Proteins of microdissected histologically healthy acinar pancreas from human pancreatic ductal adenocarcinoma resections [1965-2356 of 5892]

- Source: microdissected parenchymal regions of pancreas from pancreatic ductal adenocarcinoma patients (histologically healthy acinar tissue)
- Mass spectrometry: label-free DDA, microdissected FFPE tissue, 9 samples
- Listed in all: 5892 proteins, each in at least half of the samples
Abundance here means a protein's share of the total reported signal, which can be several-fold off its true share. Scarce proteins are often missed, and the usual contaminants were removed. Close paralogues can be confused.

rank,gene name,description,abundance (ppm)
1965,RPS6KA1,Ribosomal protein S6 kinase alpha-1,44
1966,C8B,Complement component C8 beta chain,44
1967,BAG6,Large proline-rich protein BAG6,44
1968,GNB2,Guanine nucleotide-binding protein G(I)/G(S)/G(T) subunit beta-2,44
1969,DDX23,Probable ATP-dependent RNA helicase DDX23,44
1970,HSD17B8,(3R)-3-hydroxyacyl-CoA dehydrogenase,44
1971,RRP12,RRP12-like protein,44
1972,COPS5,COP9 signalosome complex subunit 5,44
1973,STARD10,START domain-containing protein 10,44
1974,ADSL,Adenylosuccinate lyase,44
1975,CUL2,Cullin-2,44
1976,CDK11A,Cyclin-dependent kinase 11A,44
1977,KIF26B,Kinesin-like protein KIF26B,44
1978,ACSM3,"Acyl-coenzyme A synthetase ACSM3, mitochondrial",44
1979,SMARCE1,SWI/SNF-related matrix-associated actin-dependent regulator of chromatin subfamily E member 1,44
1980,ABHD16A,Phosphatidylserine lipase ABHD16A,44
1981,MACROD1,ADP-ribose glycohydrolase MACROD1,44
1982,EXOC5,Exocyst complex component 5,43
1983,PNPLA6,Patatin-like phospholipase domain-containing protein 6,43
1984,SHPK,Sedoheptulokinase,43
1985,VPS36,Vacuolar protein-sorting-associated protein 36,43
1986,ACSL3,Fatty acid CoA ligase Acsl3,43
1987,CD68,Macrosialin,43
1988,CRKL,Crk-like protein,43
1989,CAVIN2,Caveolae-associated protein 2,43
1990,NCCRP1,F-box only protein 50,43
1991,LMCD1,LIM and cysteine-rich domains protein 1,43
1992,ACADL,"Long-chain specific acyl-CoA dehydrogenase, mitochondrial",43
1993,MAPK9,Mitogen-activated protein kinase 9,43
1994,CYP20A1,Cytochrome P450 20A1,43
1995,EPS15,Epidermal growth factor receptor substrate 15,43
1996,COPS2,COP9 signalosome complex subunit 2,43
1997,IMPA1,Inositol monophosphatase 1,43
1998,OVCA2,Esterase OVCA2,43
1999,GTF2B,Transcription initiation factor IIB,43
2000,VWA8,von Willebrand factor A domain-containing protein 8,43
2001,SH3GLB1,Endophilin-B1,43
2002,RBM12,RNA-binding protein 12,43
2003,SAFB,Scaffold attachment factor B1,43
2004,STAG2,Cohesin subunit SA-2,43
2005,AQP1,Aquaporin-1,43
2006,ACSF3,"Malonate--CoA ligase ACSF3, mitochondrial",43
2007,CTSA,Lysosomal protective protein,43
2008,NDUFS7,"NADH dehydrogenase [ubiquinone] iron-sulfur protein 7, mitochondrial",42
2009,PTPN6,Tyrosine-protein phosphatase non-receptor type 6,42
2010,IPO4,Importin-4,42
2011,SUMO2,Small ubiquitin-related modifier 2,42
2012,EIF2B5,Translation initiation factor eIF2B subunit epsilon,42
2013,NDUFS8,"NADH dehydrogenase [ubiquinone] iron-sulfur protein 8, mitochondrial",42
2014,ITGA2,Integrin alpha-2,42
2015,TXNRD1,"Thioredoxin reductase 1, cytoplasmic",42
2016,UBA7,Ubiquitin-like modifier-activating enzyme 7,42
2017,SUN1,SUN domain-containing protein 1,42
2018,ATAD1,Outer mitochondrial transmembrane helix translocase,42
2019,CROCC,Rootletin,42
2020,AKAP9,A-kinase anchor protein 9,42
2021,FUNDC2,FUN14 domain-containing protein 2,42
2022,IGFBP2,Insulin-like growth factor-binding protein 2,42
2023,VILL,Villin-like protein,42
2024,TATDN1,Deoxyribonuclease TATDN1,42
2025,RABL6,Rab-like protein 6,42
2026,NDUFA2,NADH dehydrogenase [ubiquinone] 1 alpha subcomplex subunit 2,42
2027,TCIRG1,V-type proton ATPase 116 kDa subunit a 3,42
2028,ITGA1,Integrin alpha-1,41
2029,UBE2D2,Ubiquitin-conjugating enzyme E2 D2,41
2030,EIF1AY,"Eukaryotic translation initiation factor 1A, Y-chromosomal",41
2031,CPVL,Probable serine carboxypeptidase CPVL,41
2032,CRACR2A,EF-hand calcium-binding domain-containing protein 4B,41
2033,PLVAP,Plasmalemma vesicle-associated protein,41
2034,STK24,Serine/threonine-protein kinase 24,41
2035,PMPCA,Mitochondrial-processing peptidase subunit alpha,41
2036,MOB1B,MOB kinase activator 1B,41
2037,VASP,Vasodilator-stimulated phosphoprotein,41
2038,NUP155,Nuclear pore complex protein Nup155,41
2039,TOM1L2,TOM1-like protein 2,41
2040,RBM47,RNA-binding protein 47,41
2041,NAA10,N-alpha-acetyltransferase 10,41
2042,MTA2,Metastasis-associated protein MTA2,41
2043,LSM7,U6 snRNA-associated Sm-like protein LSm7,41
2044,ROCK2,Rho-associated protein kinase 2,41
2045,TAP2,Antigen peptide transporter 2,41
2046,SVIL,Supervillin,41
2047,OSTC,Oligosaccharyltransferase complex subunit OSTC,41
2048,NUP214,Nuclear pore complex protein Nup214,41
2049,PMVK,Phosphomevalonate kinase,41
2050,KIF5C,Kinesin heavy chain isoform 5C,41
2051,MYBBP1A,Myb-binding protein 1A,41
2052,PZP,Pregnancy zone protein,41
2053,LYPLA1,Acyl-protein thioesterase 1,41
2054,ALOX5,Polyunsaturated fatty acid 5-lipoxygenase,41
2055,TMEM33,Transmembrane protein 33,41
2056,ADH7,All-trans-retinol dehydrogenase [NAD(+)] ADH7,41
2057,RBM8A,RNA-binding protein 8A,41
2058,FRAS1,Extracellular matrix organizing protein FRAS1,40
2059,SARG,Specifically androgen-regulated gene protein,40
2060,TJP3,Tight junction protein ZO-3,40
2061,AGT,Angiotensinogen,40
2062,PRPS1,Ribose-phosphate pyrophosphokinase 1,40
2063,HMGA1,High mobility group protein HMG-I/HMG-Y,40
2064,GNAQ,Guanine nucleotide-binding protein G(q) subunit alpha,40
2065,TBC1D15,TBC1 domain family member 15,40
2066,DAZAP1,DAZ-associated protein 1,40
2067,USH1C,Harmonin,40
2068,CEBPZ,CCAAT/enhancer-binding protein zeta,40
2069,STAM,Signal transducing adapter molecule 1,40
2070,CTH,Cystathionine gamma-lyase,40
2071,CRIP2,Cysteine-rich protein 2,40
2072,WARS2,"Tryptophan--tRNA ligase, mitochondrial",40
2073,FBLL1,RNA 2'-O-methyltransferase FBLL1,40
2074,COG5,Conserved oligomeric Golgi complex subunit 5,40
2075,PEF1,Peflin,40
2076,MFAP2,Microfibrillar-associated protein 2,40
2077,NDUFA12,NADH dehydrogenase [ubiquinone] 1 alpha subcomplex subunit 12,40
2078,C4BPB,C4b-binding protein beta chain,40
2079,PFAS,Phosphoribosylformylglycinamidine synthase,40
2080,PCYT1A,Choline-phosphate cytidylyltransferase A,40
2081,RBM4B,RNA-binding protein 4B,40
2082,PRCP,Lysosomal Pro-X carboxypeptidase,40
2083,APPL2,DCC-interacting protein 13-beta,40
2084,ERLEC1,Endoplasmic reticulum lectin 1,40
2085,COA3,"Cytochrome c oxidase assembly factor 3 homolog, mitochondrial",40
2086,IFI35,Interferon-induced 35 kDa protein,40
2087,METAP2,Methionine aminopeptidase 2,39
2088,MCTS1,Malignant T-cell-amplified sequence 1,39
2089,SNX9,Sorting nexin-9,39
2090,DMBT1,Scavenger receptor cysteine-rich domain-containing protein DMBT1,39
2091,BPIFB1,BPI fold-containing family B member 1,39
2092,SEC24A,Protein transport protein Sec24A,39
2093,PSMF1,Proteasome inhibitor PI31 subunit,39
2094,ATP5MF,"ATP synthase F(0) complex subunit f, mitochondrial",39
2095,PGAM5,"Serine/threonine-protein phosphatase PGAM5, mitochondrial",39
2096,ARHGEF1,Rho guanine nucleotide exchange factor 1,39
2097,SLC33A1,Acetyl-coenzyme A transporter 1,39
2098,C11orf68,UPF0696 protein C11orf68,39
2099,CCDC124,Coiled-coil domain-containing protein 124,39
2100,TSG101,Tumor susceptibility gene 101 protein,39
2101,SKIC8,Superkiller complex protein 8,39
2102,GMPS,GMP synthase [glutamine-hydrolyzing],39
2103,PCYT2,Ethanolamine-phosphate cytidylyltransferase,39
2104,UFSP2,Ufm1-specific protease 2,39
2105,GPHN,Gephyrin,39
2106,SIDT2,SID1 transmembrane family member 2,39
2107,NQO1,NAD(P)H dehydrogenase [quinone] 1,39
2108,TMEM126A,Transmembrane protein 126A,39
2109,TWF2,Twinfilin-2,39
2110,EPCAM,Epithelial cell adhesion molecule,38
2111,BAX,Apoptosis regulator BAX,38
2112,APOD,Apolipoprotein D,38
2113,TMED3,Transmembrane emp24 domain-containing protein 3,38
2114,GPNMB,Transmembrane glycoprotein NMB,38
2115,SULT1A4,Sulfotransferase 1A4,38
2116,CCDC69,Coiled-coil domain-containing protein 69,38
2117,EIF3M,Eukaryotic translation initiation factor 3 subunit M,38
2118,TBCB,Tubulin-folding cofactor B,38
2119,IGHV3-64D,Immunoglobulin heavy variable 3-64D,38
2120,FAM98B,Protein FAM98B,38
2121,TP53I3,Quinone oxidoreductase PIG3,38
2122,CLIP2,CAP-Gly domain-containing linker protein 2,38
2123,HSPH1,Heat shock protein 105 kDa,38
2124,QPCTL,Glutaminyl-peptide cyclotransferase-like protein,38
2125,TNS3,Tensin-3,38
2126,ACAA1,"3-ketoacyl-CoA thiolase, peroxisomal",38
2127,TMX4,Thioredoxin-related transmembrane protein 4,38
2128,RPL36AL,Ribosomal protein eL42-like,38
2129,RHOT1,Mitochondrial Rho GTPase 1,38
2130,SLC12A9,Solute carrier family 12 member 9,38
2131,DNAJC13,DnaJ homolog subfamily C member 13,38
2132,ZC3HAV1,Zinc finger CCCH-type antiviral protein 1,38
2133,DAPK3,Death-associated protein kinase 3,38
2134,PEA15,Astrocytic phosphoprotein PEA-15,38
2135,WDR37,WD repeat-containing protein 37,38
2136,RHOG,Rho-related GTP-binding protein RhoG,38
2137,GMFB,Glia maturation factor beta,38
2138,DBN1,Drebrin,37
2139,CD74,HLA class II histocompatibility antigen gamma chain,37
2140,TAOK3,Serine/threonine-protein kinase TAO3,37
2141,DUSP3,Dual specificity protein phosphatase 3,37
2142,EIF2B1,Translation initiation factor eIF2B subunit alpha,37
2143,CEP290,Centrosomal protein of 290 kDa,37
2144,MNDA,Myeloid cell nuclear differentiation antigen,37
2145,PARP9,Protein mono-ADP-ribosyltransferase PARP9,37
2146,LYN,Tyrosine-protein kinase Lyn,37
2147,BCLAF1,Bcl-2-associated transcription factor 1,37
2148,SYMPK,Symplekin,37
2149,CPE,Carboxypeptidase E,37
2150,LEMD2,LEM domain-containing protein 2,37
2151,PUDP,Pseudouridine-5'-phosphatase,37
2152,P4HA1,Prolyl 4-hydroxylase subunit alpha-1,37
2153,FADD,FAS-associated death domain protein,37
2154,PRAF2,PRA1 family protein 2,37
2155,ATG7,Ubiquitin-like modifier-activating enzyme ATG7,37
2156,NHLRC2,NHL repeat-containing protein 2,37
2157,ABCD3,ATP-binding cassette sub-family D member 3,37
2158,PNN,Pinin,37
2159,RAB3GAP2,Rab3 GTPase-activating protein non-catalytic subunit,37
2160,ARG1,Arginase-1,37
2161,ATP6V1H,V-type proton ATPase subunit H,37
2162,SUPT5H,Transcription elongation factor SPT5,37
2163,COBLL1,Cordon-bleu protein-like 1,37
2164,NDUFA5,NADH dehydrogenase [ubiquinone] 1 alpha subcomplex subunit 5,37
2165,DCTN3,Dynactin subunit 3,37
2166,MSH2,DNA mismatch repair protein Msh2,36
2167,TIMM44,Mitochondrial import inner membrane translocase subunit TIM44,36
2168,NUP37,Nucleoporin Nup37,36
2169,IFIT1,Antiviral innate immune response effector IFIT1,36
2170,DNAJC1,DnaJ homolog subfamily C member 1,36
2171,CDIPT,CDP-diacylglycerol--inositol 3-phosphatidyltransferase,36
2172,RBM3,RNA-binding protein 3,36
2173,NUDT5,ADP-sugar pyrophosphatase,36
2174,PRRC1,Protein PRRC1,36
2175,PSPC1,Paraspeckle component 1,36
2176,BSG,Basigin,36
2177,SQSTM1,Sequestosome-1,36
2178,RANGAP1,Ran GTPase-activating protein 1,36
2179,EDF1,Endothelial differentiation-related factor 1,36
2180,EDC4,Enhancer of mRNA-decapping protein 4,36
2181,TESC,Calcineurin B homologous protein 3,36
2182,COPS7A,COP9 signalosome complex subunit 7a,36
2183,RBP4,Retinol-binding protein 4,36
2184,TGFB1I1,Transforming growth factor beta-1-induced transcript 1 protein,36
2185,COL5A1,Collagen alpha-1(V) chain,36
2186,TBC1D24,TBC1 domain family member 24,36
2187,HBG1,Hemoglobin subunit gamma-1,36
2188,SDSL,Serine dehydratase-like,36
2189,NUDCD1,NudC domain-containing protein 1,36
2190,KLC1,Kinesin light chain 1,36
2191,PITPNA,Phosphatidylinositol transfer protein alpha isoform,36
2192,NDUFA4,Cytochrome c oxidase subunit NDUFA4,36
2193,C8G,Complement component C8 gamma chain,36
2194,BCS1L,Mitochondrial chaperone BCS1,36
2195,FDPS,Farnesyl pyrophosphate synthase,36
2196,MRPL45,Large ribosomal subunit protein mL45,35
2197,CHTOP,Chromatin target of PRMT1 protein,35
2198,NDUFV2,"NADH dehydrogenase [ubiquinone] flavoprotein 2, mitochondrial",35
2199,MCM2,DNA replication licensing factor MCM2,35
2200,GLRX3,Glutaredoxin-3,35
2201,SEPHS2,"Selenide, water dikinase 2",35
2202,STXBP2,Syntaxin-binding protein 2,35
2203,ROCK1,Rho-associated protein kinase 1,35
2204,GAPVD1,GTPase-activating protein and VPS9 domain-containing protein 1,35
2205,MTX1,Metaxin-1,35
2206,ACTR1B,Beta-centractin,35
2207,SLC25A10,Mitochondrial dicarboxylate carrier,35
2208,RAB27B,Ras-related protein Rab-27B,35
2209,DGKA,Diacylglycerol kinase alpha,35
2210,PPP1R13L,RelA-associated inhibitor,35
2211,GSTM1,Glutathione S-transferase Mu 1,35
2212,FKBP9,Peptidyl-prolyl cis-trans isomerase FKBP9,35
2213,SH3PXD2B,SH3 and PX domain-containing protein 2B,35
2214,MUC5B,Mucin-5B,35
2215,PPP1R12A,Protein phosphatase 1 regulatory subunit 12A,35
2216,BMS1,Ribosome biogenesis protein BMS1 homolog,35
2217,VPS25,Vacuolar protein-sorting-associated protein 25,35
2218,OAT,"Ornithine aminotransferase, mitochondrial",35
2219,TPMT,Thiopurine S-methyltransferase,35
2220,CPSF6,Cleavage and polyadenylation specificity factor subunit 6,35
2221,TSTD1,Thiosulfate:glutathione sulfurtransferase,35
2222,MAP1B,Microtubule-associated protein 1B,35
2223,GALK2,N-acetylgalactosamine kinase,35
2224,ATP5IF1,"ATPase inhibitor, mitochondrial",35
2225,HMOX2,Heme oxygenase 2,34
2226,SNRPG,Small nuclear ribonucleoprotein G,34
2227,STAMBP,STAM-binding protein,34
2228,REXO2,"Oligoribonuclease, mitochondrial",34
2229,NAAA,N-acylethanolamine-hydrolyzing acid amidase,34
2230,PURB,Transcriptional regulator protein Pur-beta,34
2231,PPP1R21,Protein phosphatase 1 regulatory subunit 21,34
2232,NUDT16,U8 snoRNA-decapping enzyme,34
2233,NDUFB9,NADH dehydrogenase [ubiquinone] 1 beta subcomplex subunit 9,34
2234,AHSA1,Activator of 90 kDa heat shock protein ATPase homolog 1,34
2235,SCYL1,N-terminal kinase-like protein,34
2236,PXDN,Peroxidasin homolog,34
2237,HLA-DQB1,"HLA class II histocompatibility antigen, DQ beta 1 chain",34
2238,SMU1,WD40 repeat-containing protein SMU1,34
2239,STRBP,Spermatid perinuclear RNA-binding protein,34
2240,CST3,Cystatin-C,34
2241,GPRC5A,Retinoic acid-induced protein 3,34
2242,SEPSECS,O-phosphoseryl-tRNA(Sec) selenium transferase,34
2243,PRKAG1,5'-AMP-activated protein kinase subunit gamma-1,34
2244,USE1,Vesicle transport protein USE1,34
2245,RIC8A,Chaperone Ric-8A,34
2246,IGF2R,Cation-independent mannose-6-phosphate receptor,34
2247,TMF1,TATA element modulatory factor,34
2248,FIS1,Mitochondrial fission 1 protein,34
2249,ALDH1L1,Cytosolic 10-formyltetrahydrofolate dehydrogenase,34
2250,DRG2,Developmentally-regulated GTP-binding protein 2,34
2251,TOM1,Target of Myb1 membrane trafficking protein,34
2252,SCIN,Scinderin,34
2253,FBLIM1,Filamin-binding LIM protein 1,34
2254,DDX27,Probable ATP-dependent RNA helicase DDX27,34
2255,MAD1L1,Mitotic spindle assembly checkpoint protein MAD1,34
2256,MFGE8,Lactadherin,34
2257,SP100,Nuclear autoantigen Sp-100,34
2258,CARM1,Histone-arginine methyltransferase CARM1,33
2259,CLIP1,CAP-Gly domain-containing linker protein 1,33
2260,BLMH,Bleomycin hydrolase,33
2261,RIGI,Antiviral innate immune response receptor RIG-I,33
2262,CKAP5,Cytoskeleton-associated protein 5,33
2263,ARF5,ADP-ribosylation factor 5,33
2264,NCSTN,Nicastrin,33
2265,CSNK1A1,Casein kinase I isoform alpha,33
2266,SYNJ2,Synaptojanin-2,33
2267,CYB5B,Cytochrome b5 type B,33
2268,PDLIM7,PDZ and LIM domain protein 7,33
2269,B3GALT5,"Beta-1,3-galactosyltransferase 5",33
2270,MRPL37,Large ribosomal subunit protein mL37,33
2271,GCNT3,"Beta-1,3-galactosyl-O-glycosyl-glycoprotein beta-1,6-N-acetylglucosaminyltransferase 3",33
2272,ARMT1,Damage-control phosphatase ARMT1,33
2273,RABGGTA,Geranylgeranyl transferase type-2 subunit alpha,33
2274,SYPL1,Synaptophysin-like protein 1,33
2275,STIM1,Stromal interaction molecule 1,33
2276,SELENOS,Selenoprotein S,33
2277,NAA15,"N-alpha-acetyltransferase 15, NatA auxiliary subunit",33
2278,PPM1F,Protein phosphatase 1F,33
2279,STEAP4,Metalloreductase STEAP4,33
2280,DENR,Density-regulated protein,33
2281,VPS4A,Vacuolar protein sorting-associated protein 4A,33
2282,CCDC9,Coiled-coil domain-containing protein 9,32
2283,AGO1,Protein argonaute-1,32
2284,AP1M1,AP-1 complex subunit mu-1,32
2285,LRG1,Leucine-rich alpha-2-glycoprotein,32
2286,TARS2,"Threonine--tRNA ligase, mitochondrial",32
2287,CTSE,Cathepsin E,32
2288,COG7,Conserved oligomeric Golgi complex subunit 7,32
2289,AKT1,RAC-alpha serine/threonine-protein kinase,32
2290,FAM107B,Protein FAM107B,32
2291,MBOAT7,Membrane-bound acylglycerophosphatidylinositol O-acyltransferase MBOAT7,32
2292,COG4,Conserved oligomeric Golgi complex subunit 4,32
2293,PFKM,"ATP-dependent 6-phosphofructokinase, muscle type",32
2294,IDH3G,"Isocitrate dehydrogenase [NAD] subunit gamma, mitochondrial",32
2295,CD55,Complement decay-accelerating factor,32
2296,HYI,Putative hydroxypyruvate isomerase,32
2297,SGPL1,Sphingosine-1-phosphate lyase 1,32
2298,SLC3A2,Amino acid transporter heavy chain SLC3A2,32
2299,F9,Coagulation factor IX,32
2300,PGLYRP2,N-acetylmuramoyl-L-alanine amidase,32
2301,DHRS1,Dehydrogenase/reductase SDR family member 1,32
2302,MTX2,Metaxin-2,32
2303,OS9,Protein OS-9,32
2304,CTSC,Dipeptidyl peptidase 1,32
2305,EHD3,EH domain-containing protein 3,32
2306,CHERP,Calcium homeostasis endoplasmic reticulum protein,32
2307,XPOT,Exportin-T,32
2308,PC,"Pyruvate carboxylase, mitochondrial",32
2309,ARL3,ADP-ribosylation factor-like protein 3,32
2310,PCNP,PEST proteolytic signal-containing nuclear protein,32
2311,MRPL15,Large ribosomal subunit protein uL15m,32
2312,ATP6V0D1,V-type proton ATPase subunit d 1,32
2313,IGKV3-20,Immunoglobulin kappa variable 3-20,32
2314,ERBB2,Receptor tyrosine-protein kinase erbB-2,32
2315,SH3BGRL3,SH3 domain-binding glutamic acid-rich-like protein 3,32
2316,RAB11FIP1,Rab11 family-interacting protein 1,32
2317,TIPRL,TIP41-like protein,31
2318,PPP5C,Serine/threonine-protein phosphatase 5,31
2319,HCFC1,Host cell factor 1,31
2320,ATP2B1,Plasma membrane calcium-transporting ATPase 1,31
2321,NDUFB11,"NADH dehydrogenase [ubiquinone] 1 beta subcomplex subunit 11, mitochondrial",31
2322,COMMD3,COMM domain-containing protein 3,31
2323,PAK1,Serine/threonine-protein kinase PAK 1,31
2324,ITIH5,Inter-alpha-trypsin inhibitor heavy chain H5,31
2325,RPF2,Ribosome production factor 2 homolog,31
2326,HTATSF1,17S U2 SnRNP complex component HTATSF1,31
2327,MRPS27,Small ribosomal subunit protein mS27,31
2328,LDHD,"Probable D-lactate dehydrogenase, mitochondrial",31
2329,FNBP1L,Formin-binding protein 1-like,31
2330,ATP6V1G1,V-type proton ATPase subunit G 1,31
2331,PDGFRB,Platelet-derived growth factor receptor beta,31
2332,SLC38A10,Solute carrier family 38 member 10,31
2333,GALNT4,Polypeptide N-acetylgalactosaminyltransferase 4,31
2334,DIP2B,Disco-interacting protein 2 homolog B,31
2335,HDGFL3,Hepatoma-derived growth factor-related protein 3,31
2336,TCOF1,Treacle protein,31
2337,CAPS,Calcyphosin,31
2338,PHYHD1,Phytanoyl-CoA dioxygenase domain-containing protein 1,31
2339,KRAS,GTPase KRas,31
2340,LCMT1,Leucine carboxyl methyltransferase 1,31
2341,MUC1,Mucin-1,31
2342,POLDIP2,Polymerase delta-interacting protein 2,31
2343,STK3,Serine/threonine-protein kinase 3,31
2344,NEXN,Nexilin,31
2345,DRG1,Developmentally-regulated GTP-binding protein 1,31
2346,OLFML3,Olfactomedin-like protein 3,30
2347,PLIN4,Perilipin-4,30
2348,CDKN2C,Cyclin-dependent kinase 4 inhibitor C,30
2349,CPA4,Carboxypeptidase A4,30
2350,KIF2A,Kinesin-like protein KIF2A,30
2351,PTGES2,Prostaglandin E synthase 2,30
2352,GAB1,GRB2-associated-binding protein 1,30
2353,PABPN1,Polyadenylate-binding protein 2,30
2354,MRPS23,Small ribosomal subunit protein mS23,30
2355,NRBP1,Nuclear receptor-binding protein,30
2356,TIMM9,Mitochondrial import inner membrane translocase subunit Tim9,30